Nucleotide-binding oligomerization domain-containing protein 1 (Nod1), Mus musculus

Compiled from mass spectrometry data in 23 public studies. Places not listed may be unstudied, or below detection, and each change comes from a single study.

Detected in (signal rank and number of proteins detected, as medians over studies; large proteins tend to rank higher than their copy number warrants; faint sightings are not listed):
liver sinusoidal endothelial cells | no. 2100 of 6500 (1 study)
glomeruli | no. 3000 of 9700 (1 study)
liver endothelial cells | no. 2100 of 4100 (1 study)
podocytes | no. 2000 of 3500 (1 study)
kidney glomerulus | no. 3600 of 8800 (1 study)
glomerular endothelial cells | no. 2600 of 4000 (1 study)
subcutaneous adipose tissue | no. 4000 of 8700 (1 study)
cortical GFP-negative cells | no. 3200 of 4700 (1 study)
visceral adipose tissue | no. 4500 of 8700 (1 study)
splenic red pulp macrophages | no. 3900 of 6400 (1 study)
lung | no. 4800 of 8500 (4 studies, 4300 to 5200)
glomerulus | no. 4400 of 7200 (2 studies, 3500 to 5300)
spleen | no. 5000 of 8200 (2 studies, 4700 to 5300)
gonadal white adipocytes | no. 5100 of 7600 (1 study)
brown adipose tissue | no. 5200 of 7900 (1 study)

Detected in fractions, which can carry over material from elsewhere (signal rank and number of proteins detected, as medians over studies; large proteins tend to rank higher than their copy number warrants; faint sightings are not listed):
T-cell blasts, exosomes | no. 390 of 3100 (1 study)
T-cell blasts, T-cell immunological synaptosomes | no. 920 of 3300 (1 study)

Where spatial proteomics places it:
plasma membrane | liver

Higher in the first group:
membrane fraction of bone marrow cells from INR leukemic mice co-cultured with bone marrow endothelial cells | Compound 27 Elovl1 inhibitor (7 days) vs vehicle | 2.2x (n=3)
decellularized extracellular matrix of colon from mice | DSS colitis day 10 vs healthy | 2.2x (n=5)
quiescent primary lung fibroblasts from mice, grown to confluence in culture | 32 °C vs 37 °C, both in 350 mOsm/l medium | 1.5x (n=2)
spleen of C57BL/6J mice | 4 weeks vs 1 week of age | 2.5x (n=10)

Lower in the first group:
primary CD4+ T cells from mice transduced with an empty vector | CD3/CD28 activation for 48 h vs non-stimulated, empty vector | quantified only in Control unstimulated (n=4)

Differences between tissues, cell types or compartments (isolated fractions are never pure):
Mus musculus nuclear extract | lung vs liver, ZT7 | quantified only in Lung ZT7 (n=3)
Mus musculus | mesangial cells vs endothelial cells | quantified only in endothelial (n=5)